4-Ketopimelic acid

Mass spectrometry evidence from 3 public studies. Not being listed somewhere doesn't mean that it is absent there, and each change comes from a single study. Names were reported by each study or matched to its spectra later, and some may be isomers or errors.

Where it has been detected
jejunum lumen (Homo sapiens)  1 study
intestinal lumen (Homo sapiens)  1 study
stool (Homo sapiens)  1 study
hippocampus (Mus musculus)  1 study
hypothalamus (Mus musculus)  1 study
medulla (Mus musculus)  1 study
midbrain (Mus musculus)  1 study
olfactory bulb (Mus musculus)  1 study
pons (Mus musculus)  1 study
thalamus (Mus musculus)  1 study
basal ganglia (Mus musculus)  1 study